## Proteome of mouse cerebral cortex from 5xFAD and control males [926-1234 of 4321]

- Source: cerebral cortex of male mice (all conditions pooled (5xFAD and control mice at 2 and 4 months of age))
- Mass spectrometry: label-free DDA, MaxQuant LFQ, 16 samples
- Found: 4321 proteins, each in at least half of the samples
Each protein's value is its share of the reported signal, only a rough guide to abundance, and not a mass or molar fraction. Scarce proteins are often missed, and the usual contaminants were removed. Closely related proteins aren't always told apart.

| Gene | Description | Share (ppm) |
| --- | --- | --- |
| Rpl10/Rpl10l | Large ribosomal subunit protein uL16 | 160 |
| Rps12 | Small ribosomal subunit protein eS12 | 160 |
| Aqp4 | Aquaporin-4 | 160 |
| Vars1 | Valine--tRNA ligase | 160 |
| Dbnl | Drebrin-like protein | 160 |
| Grb2 | Growth factor receptor-bound protein 2 | 160 |
| Pzp | Pregnancy zone protein | 160 |
| Rpl14 | Large ribosomal subunit protein eL14 | 160 |
| Scn2b | Sodium channel regulatory subunit beta-2 | 160 |
| H3-3a/H3-5 | Histone H3.3 | 160 |
| Nrxn3 | Neurexin-3 | 160 |
| Rps25 | Small ribosomal subunit protein eS25 | 160 |
| Thop1 | Thimet oligopeptidase | 160 |
| Hip1r | Huntingtin-interacting protein 1-related protein | 160 |
| Ranbp1 | Ran-specific GTPase-activating protein | 160 |
| Farp1 | FERM, ARHGEF and pleckstrin domain-containing protein 1 | 160 |
| Uso1 | General vesicular transport factor p115 | 160 |
| Lonp1 | Lon protease homolog, mitochondrial | 150 |
| Snap47 | Synaptosomal-associated protein 47 | 150 |
| Rpl27 | Large ribosomal subunit protein eL27 | 150 |
| Gnas | Guanine nucleotide-binding protein G(s) subunit alpha isoforms short | 150 |
| Pls3 | Plastin-3 | 150 |
| Tln1 | Talin-1 | 150 |
| Lancl1 | Glutathione S-transferase LANCL1 | 150 |
| Rpl30 | Large ribosomal subunit protein eL30 | 150 |
| Plppr4 | Phospholipid phosphatase-related protein type 4 | 150 |
| Ablim1 | Actin-binding LIM protein 1 | 150 |
| Cadm4 | Cell adhesion molecule 4 | 150 |
| Rps14 | Small ribosomal subunit protein uS11 | 150 |
| Mapk3 | Mitogen-activated protein kinase 3 | 150 |
| Ppp2r5d | Serine/threonine-protein phosphatase 2A 56 kDa regulatory subunit | 150 |
| H1-4 | Histone H1.4 | 150 |
| Rogdi | Protein rogdi homolog | 150 |
| Septin4 | Septin-4 | 150 |
| Cab39 | Calcium-binding protein 39 | 150 |
| Htt | Huntingtin | 150 |
| Hdhd2 | Haloacid dehalogenase-like hydrolase domain-containing protein 2 | 150 |
| Psmd6 | 26S proteasome non-ATPase regulatory subunit 6 | 150 |
| Pa2g4 | Proliferation-associated protein 2G4 | 150 |
| Ensa | Alpha-endosulfine | 150 |
| Eps15l1 | Epidermal growth factor receptor substrate 15-like 1 | 150 |
| Huwe1 | E3 ubiquitin-protein ligase HUWE1 | 150 |
| Unc13a | Protein unc-13 homolog A | 150 |
| Tardbp | TAR DNA-binding protein 43 | 150 |
| Rims1 | Regulating synaptic membrane exocytosis protein 1 | 150 |
| Ppm1h | Protein phosphatase 1H | 150 |
| Stxbp5 | Syntaxin-binding protein 5 | 150 |
| Ubr4 | E3 ubiquitin-protein ligase UBR4 | 150 |
| Agl | Glycogen debranching enzyme | 150 |
| Srgap3 | SLIT-ROBO Rho GTPase-activating protein 3 | 150 |
| Stmn2 | Stathmin-2 | 150 |
| Eif4h | Eukaryotic translation initiation factor 4H | 150 |
| Map2k4 | Dual specificity mitogen-activated protein kinase kinase 4 | 150 |
| Psmc1 | 26S proteasome regulatory subunit 4 | 150 |
| Rpl18a | Large ribosomal subunit protein eL20 | 150 |
| Atp1b3 | Sodium/potassium-transporting ATPase subunit beta-3 | 150 |
| Ndufb7 | NADH dehydrogenase [ubiquinone] 1 beta subcomplex subunit 7 | 150 |
| Cul5 | Cullin-5 | 150 |
| Uqcr10 | Cytochrome b-c1 complex subunit 9 | 150 |
| Rpl11 | Large ribosomal subunit protein uL5 | 150 |
| Txnl1 | Thioredoxin-like protein 1 | 140 |
| Ndufa12 | NADH dehydrogenase [ubiquinone] 1 alpha subcomplex subunit 12 | 140 |
| Mthfd1 | C-1-tetrahydrofolate synthase, cytoplasmic | 140 |
| Sptbn4 | Spectrin beta chain | 140 |
| Gdap1 | Ganglioside-induced differentiation-associated protein 1 | 140 |
| Asap1 | Arf-GAP with SH3 domain, ANK repeat and PH domain-containing protein 1 | 140 |
| Actr3b | Actin-related protein 3B | 140 |
| Dusp3 | Dual specificity protein phosphatase 3 | 140 |
| Cdh13 | Cadherin-13 | 140 |
| Aimp1 | Aminoacyl tRNA synthase complex-interacting multifunctional protein 1 | 140 |
| Maoa | Amine oxidase [flavin-containing] A | 140 |
| Ndufb5 | NADH dehydrogenase [ubiquinone] 1 beta subcomplex subunit 5, mitochondrial | 140 |
| Epha4 | Ephrin type-A receptor 4 | 140 |
| Ap1g1 | AP-1 complex subunit gamma-1 | 140 |
| Atp5f1e | ATP synthase F(1) complex subunit epsilon, mitochondrial | 140 |
| Me1 | NADP-dependent malic enzyme | 140 |
| Atad3a | ATPase family AAA domain-containing protein 3A | 140 |
| Psmc6 | 26S proteasome regulatory subunit 10B | 140 |
| Hepacam | Hepatic and glial cell adhesion molecule | 140 |
| Srp54 | Signal recognition particle subunit SRP54 | 140 |
| Ndufa7 | NADH dehydrogenase [ubiquinone] 1 alpha subcomplex subunit 7 | 140 |
| Sfxn1 | Sideroflexin-1 | 140 |
| Pcsk1n | ProSAAS | 140 |
| Nudt3 | Diphosphoinositol polyphosphate phosphohydrolase 1 | 140 |
| Etfdh | Electron transfer flavoprotein-ubiquinone oxidoreductase, mitochondrial | 140 |
| C1qbp | Complement component 1 Q subcomponent-binding protein, mitochondrial | 140 |
| Elavl4 | ELAV-like protein 4 | 140 |
| Elob | Elongin-B | 140 |
| Numbl | Numb-like protein | 140 |
| Calb2 | Calretinin | 140 |
| Rab4a | Ras-related protein Rab-4A | 140 |
| Sipa1l1 | Signal-induced proliferation-associated 1-like protein 1 | 140 |
| Eef1d | Elongation factor 1-delta | 140 |
| Gmps | GMP synthase [glutamine-hydrolyzing] | 140 |
| Gspt1 | Eukaryotic peptide chain release factor GTP-binding subunit ERF3A | 140 |
| Gripap1 | GRIP1-associated protein 1 | 140 |
| Cst3 | Cystatin-C | 140 |
| Appl1 | DCC-interacting protein 13-alpha | 140 |
| Sec22b | Vesicle-trafficking protein SEC22b | 140 |
| Spr | Sepiapterin reductase | 140 |
| Ppp1r9a | Neurabin-1 | 140 |
| Pdia6 | Protein disulfide-isomerase A6 | 140 |
| Inpp4a | Inositol polyphosphate-4-phosphatase type I A | 140 |
| Hspa2 | Heat shock-related 70 kDa protein 2 | 140 |
| Hnrnph2 | Heterogeneous nuclear ribonucleoprotein H2 | 140 |
| Mff | Mitochondrial fission factor | 140 |
| Copa | Coatomer subunit alpha | 140 |
| Camk4 | Calcium/calmodulin-dependent protein kinase type IV | 140 |
| Ube2o | (E3-independent) E2 ubiquitin-conjugating enzyme UBE2O | 140 |
| Cyb5b | Cytochrome b5 type B | 140 |
| Ube2m | NEDD8-conjugating enzyme Ubc12 | 140 |
| Sacm1l | Phosphatidylinositol-3-phosphatase SAC1 | 140 |
| Stx12 | Syntaxin-12 | 140 |
| Rpl35a | Large ribosomal subunit protein eL33 | 130 |
| Grhpr | Glyoxylate reductase/hydroxypyruvate reductase | 130 |
| Septin2 | Septin-2 | 130 |
| Ahsa1 | Activator of 90 kDa heat shock protein ATPase homolog 1 | 130 |
| Acad9 | Complex I assembly factor ACAD9, mitochondrial | 130 |
| Cul2 | Cullin-2 | 130 |
| Gpr37l1 | G-protein coupled receptor 37-like 1 | 130 |
| Ppm1a | Protein phosphatase 1A | 130 |
| Hp1bp3 | Heterochromatin protein 1-binding protein 3 | 130 |
| Ak4 | Adenylate kinase 4, mitochondrial | 130 |
| Trim28 | Transcription intermediary factor 1-beta | 130 |
| Sparcl1 | SPARC-like protein 1 | 130 |
| Ssb | Lupus La protein homolog | 130 |
| Rpl28 | Large ribosomal subunit protein eL28 | 130 |
| Sugt1 | Protein SGT1 homolog | 130 |
| Rps13 | Small ribosomal subunit protein uS15 | 130 |
| Mtnd5 | NADH-ubiquinone oxidoreductase chain 5 | 130 |
| Tex2 | Testis-expressed protein 2 | 130 |
| Hspg2 | Basement membrane-specific heparan sulfate proteoglycan core protein | 130 |
| Ctsd | Cathepsin D | 130 |
| Psma2 | Proteasome subunit alpha type-2 | 130 |
| Rpl21 | Large ribosomal subunit protein eL21 | 130 |
| Rpl34 | Large ribosomal subunit protein eL34 | 130 |
| Timm10 | Mitochondrial import inner membrane translocase subunit Tim10 | 130 |
| Cep170b | Centrosomal protein of 170 kDa protein B | 130 |
| Gpx4 | Phospholipid hydroperoxide glutathione peroxidase GPX4 | 130 |
| Slc6a17 | Sodium-dependent neutral amino acid transporter SLC6A17 | 130 |
| Ablim2 | Actin-binding LIM protein 2 | 130 |
| Eif4a1 | Eukaryotic initiation factor 4A-I | 130 |
| Eef1b | Elongation factor 1-beta | 130 |
| Copb1 | Coatomer subunit beta | 130 |
| Tbc1d24 | TBC1 domain family member 24 | 130 |
| Pde1b | Dual specificity calcium/calmodulin-dependent 3',5'-cyclic nucleotide phosphodiesterase 1B | 130 |
| Arf5 | ADP-ribosylation factor 5 | 130 |
| Rida | 2-iminobutanoate/2-iminopropanoate deaminase | 130 |
| Txnrd1 | Thioredoxin reductase 1, cytoplasmic | 130 |
| Wbp2 | WW domain-binding protein 2 | 130 |
| Myl12b | Myosin regulatory light chain 12B | 130 |
| Cds2 | Phosphatidate cytidylyltransferase 2 | 130 |
| Rpl23a | Large ribosomal subunit protein uL23 | 130 |
| Chmp4b | Charged multivesicular body protein 4b | 130 |
| Eloc | Elongin-C | 130 |
| Eif4g1 | Eukaryotic translation initiation factor 4 gamma 1 | 130 |
| Gad1 | Glutamate decarboxylase 1 | 130 |
| Ndrg1 | Protein NDRG1 | 130 |
| Snx12 | Sorting nexin-12 | 130 |
| Gabrb2 | Gamma-aminobutyric acid receptor subunit beta-2 | 130 |
| Maob | Amine oxidase [flavin-containing] B | 130 |
| Smap1 | Stromal membrane-associated protein 1 | 130 |
| Slc25a23 | Mitochondrial adenyl nucleotide antiporter SLC25A23 | 130 |
| Ube2l3 | Ubiquitin-conjugating enzyme E2 L3 | 130 |
| Gps1 | COP9 signalosome complex subunit 1 | 130 |
| Nebl | LIM zinc-binding domain-containing Nebulette | 130 |
| Dync1i2 | Cytoplasmic dynein 1 intermediate chain 2 | 130 |
| Brsk1 | Serine/threonine-protein kinase BRSK1 | 130 |
| Slc12a2 | Solute carrier family 12 member 2 | 130 |
| Eif2s3x | Eukaryotic translation initiation factor 2 subunit 3, X-linked | 130 |
| Psmc3 | 26S proteasome regulatory subunit 6A | 130 |
| Rpl9 | Large ribosomal subunit protein uL6 | 130 |
| Agap3 | Arf-GAP with GTPase, ANK repeat and PH domain-containing protein 3 | 130 |
| Ubqln2 | Ubiquilin-2 | 130 |
| Syncrip | Heterogeneous nuclear ribonucleoprotein Q | 130 |
| Dlgap3 | Disks large-associated protein 3 | 130 |
| Fam162a | Protein FAM162A | 130 |
| S100b | Protein S100-B | 130 |
| Acat2 | Acetyl-CoA acetyltransferase, cytosolic | 120 |
| Gna13 | Guanine nucleotide-binding protein subunit alpha-13 | 120 |
| Ktn1 | Kinectin 1 | 120 |
| Arpc5 | Actin-related protein 2/3 complex subunit 5 | 120 |
| Pdia4 | Protein disulfide-isomerase A4 | 120 |
| Lingo1 | Leucine-rich repeat and immunoglobulin-like domain-containing nogo receptor-interacting protein 1 | 120 |
| Rps15a | Small ribosomal subunit protein uS8 | 120 |
| Nptx1 | Neuronal pentraxin-1 | 120 |
| Ipo7 | Importin-7 | 120 |
| Alad | Delta-aminolevulinic acid dehydratase | 120 |
| Dnpep | Aspartyl aminopeptidase | 120 |
| Trio | Triple functional domain protein | 120 |
| Cdh2 | Cadherin-2 | 120 |
| Rpl32 | Large ribosomal subunit protein eL32 | 120 |
| Cdc37 | Hsp90 co-chaperone Cdc37 | 120 |
| Psma4 | Proteasome subunit alpha type-4 | 120 |
| Scai | Protein SCAI | 120 |
| Ap3m2 | AP-3 complex subunit mu-2 | 120 |
| Stxbp5l | Syntaxin-binding protein 5-like | 120 |
| Abhd12 | Lysophosphatidylserine lipase ABHD12 | 120 |
| Ddx6 | Probable ATP-dependent RNA helicase DDX6 | 120 |
| Ykt6 | Synaptobrevin homolog YKT6 | 120 |
| Ptpa | Serine/threonine-protein phosphatase 2A activator | 120 |
| Oat | Ornithine aminotransferase, mitochondrial | 120 |
| Mapk10 | Mitogen-activated protein kinase 10 | 120 |
| Dip2b | Disco-interacting protein 2 homolog B | 120 |
| Rps17 | Small ribosomal subunit protein eS17 | 120 |
| Cep170 | Centrosomal protein of 170 kDa | 120 |
| Sec31a | Protein transport protein Sec31A | 120 |
| Rps5 | Small ribosomal subunit protein uS7 | 120 |
| Ttc7b | Tetratricopeptide repeat protein 7B | 120 |
| Sumo2 | Small ubiquitin-related modifier 2 | 120 |
| Twf1 | Twinfilin-1 | 120 |
| Ppib | Peptidyl-prolyl cis-trans isomerase B | 120 |
| Rpl24 | Large ribosomal subunit protein eL24 | 120 |
| H2az2/H2az1 | Histone H2A.V | 120 |
| Fdps | Farnesyl pyrophosphate synthase | 120 |
| Syn3 | Synapsin-3 | 120 |
| Grm5 | Metabotropic glutamate receptor 5 | 120 |
| Nt5dc3 | 5'-nucleotidase domain-containing protein 3 | 120 |
| Sar1a | Small COPII coat GTPase SAR1A | 120 |
| Psmb6 | Proteasome subunit beta type-6 | 120 |
| Prepl | Prolyl endopeptidase-like | 120 |
| Cops3 | COP9 signalosome complex subunit 3 | 120 |
| Mtor | Serine/threonine-protein kinase mTOR | 120 |
| Arhgef7 | Rho guanine nucleotide exchange factor 7 | 120 |
| Mtch1 | Mitochondrial carrier homolog 1 | 120 |
| Vat1l | Synaptic vesicle membrane protein VAT-1 homolog-like | 120 |
| Psmb7 | Proteasome subunit beta type-7 | 120 |
| Kiaa1671 | Uncharacterized protein KIAA1671 | 110 |
| Pgd | 6-phosphogluconate dehydrogenase, decarboxylating | 110 |
| Por | NADPH--cytochrome P450 reductase | 110 |
| Cacng8 | Voltage-dependent calcium channel gamma-8 subunit | 110 |
| Ppfia2 | Liprin-alpha-2 | 110 |
| C2cd2l | Phospholipid transfer protein C2CD2L | 110 |
| Mat2a | S-adenosylmethionine synthase isoform type-2 | 110 |
| Nmt1 | Glycylpeptide N-tetradecanoyltransferase 1 | 110 |
| Ptpn11 | Tyrosine-protein phosphatase non-receptor type 11 | 110 |
| Abi1 | Abl interactor 1 | 110 |
| Chordc1 | Cysteine and histidine-rich domain-containing protein 1 | 110 |
| Glg1 | Golgi apparatus protein 1 | 110 |
| Nf1 | Neurofibromin | 110 |
| Sorbs2 | Sorbin and SH3 domain-containing protein 2 | 110 |
| Capn2 | Calpain-2 catalytic subunit | 110 |
| Sec23a | Protein transport protein Sec23A | 110 |
| Ndrg4 | Protein NDRG4 | 110 |
| Plpbp | Pyridoxal phosphate homeostasis protein | 110 |
| Rdx | Radixin | 110 |
| Acot9/Acot10 | Acyl-coenzyme A thioesterase 9, mitochondrial | 110 |
| Cryab | Alpha-crystallin B chain | 110 |
| Hsd17b4 | Peroxisomal multifunctional enzyme type 2 | 110 |
| Strn4 | Striatin-4 | 110 |
| Kctd16 | BTB/POZ domain-containing protein KCTD16 | 110 |
| Rbm14 | RNA-binding protein 14 | 110 |
| Ap1m1 | AP-1 complex subunit mu-1 | 110 |
| Prep | Prolyl endopeptidase | 110 |
| Uchl3/Uchl4 | Ubiquitin carboxyl-terminal hydrolase isozyme L3 | 110 |
| Tecr | Very-long-chain enoyl-CoA reductase | 110 |
| Chl1 | Neural cell adhesion molecule L1-like protein | 110 |
| Afdn | Afadin | 110 |
| Tnc | Tenascin | 110 |
| Cd9 | CD9 antigen | 110 |
| Usp7 | Ubiquitin carboxyl-terminal hydrolase 7 | 110 |
| Brk1 | Protein BRICK1 | 110 |
| Xpo1 | Exportin-1 | 110 |
| Rap1gap2 | Rap1 GTPase-activating protein 2 | 110 |
| Mink1 | Misshapen-like kinase 1 | 110 |
| Nap1l4 | Nucleosome assembly protein 1-like 4 | 110 |
| Ptprs | Receptor-type tyrosine-protein phosphatase S | 110 |
| Dync1li2 | Cytoplasmic dynein 1 light intermediate chain 2 | 110 |
| Cacybp | Calcyclin-binding protein | 110 |
| Upf1 | Regulator of nonsense transcripts 1 | 110 |
| Picalm | Phosphatidylinositol-binding clathrin assembly protein | 110 |
| Lamb2 | Laminin subunit beta-2 | 110 |
| Nars1 | Asparagine--tRNA ligase, cytoplasmic | 110 |
| Rapgef4 | Rap guanine nucleotide exchange factor 4 | 110 |
| Cyria | CYFIP-related Rac1 interactor A | 110 |
| Syne1 | Nesprin-1 | 110 |
| Myo6 | Unconventional myosin-VI | 110 |
| Epm2aip1 | EPM2A-interacting protein 1 | 110 |
| Mobp | Myelin-associated oligodendrocyte basic protein | 110 |
| Psmd12 | 26S proteasome non-ATPase regulatory subunit 12 | 110 |
| Ak3 | GTP:AMP phosphotransferase AK3, mitochondrial | 110 |
| Crk | Adapter molecule crk | 110 |
| Dlgap1 | Disks large-associated protein 1 | 110 |
| D430041D05Rik | RIKEN cDNA D430041D05 gene | 110 |
| Mars1 | Methionine--tRNA ligase, cytoplasmic | 110 |
| Gucy1b1 | Guanylate cyclase soluble subunit beta-1 | 110 |
| Exoc4 | Exocyst complex component 4 | 110 |
| Srpk2 | SRSF protein kinase 2 | 110 |
| Psmb3 | Proteasome subunit beta type-3 | 110 |
| Nceh1 | Neutral cholesterol ester hydrolase 1 | 110 |
| Astn1 | Astrotactin-1 | 110 |
| Dlgap4 | Disks large-associated protein 4 | 110 |
| Rpl18 | Large ribosomal subunit protein eL18 | 110 |
| Timm44 | Mitochondrial import inner membrane translocase subunit TIM44 | 110 |
| Psmd7 | 26S proteasome non-ATPase regulatory subunit 7 | 110 |
| Cnksr2 | Connector enhancer of kinase suppressor of ras 2 | 110 |
| Sgta | Small glutamine-rich tetratricopeptide repeat-containing protein alpha | 110 |
| Get3 | ATPase GET3 | 110 |
| Ubxn6 | UBX domain-containing protein 6 | 110 |
| Ppp2r5e | Serine/threonine-protein phosphatase 2A 56 kDa regulatory subunit epsilon isoform | 110 |
| Gmfb | Glia maturation factor beta | 100 |
| Btbd17 | BTB/POZ domain-containing protein 17 | 100 |
| Eif4g3 | Eukaryotic translation initiation factor 4 gamma 3 | 100 |
| Fech | Ferrochelatase, mitochondrial | 100 |
| Stam | Signal transducing adapter molecule 1 | 100 |
| Pccb | Propionyl-CoA carboxylase beta chain, mitochondrial | 100 |
| Hnrnpll | Heterogeneous nuclear ribonucleoprotein L-like | 100 |
| Ppa2 | Inorganic pyrophosphatase 2, mitochondrial | 100 |
| Efr3b | Protein EFR3 homolog B | 100 |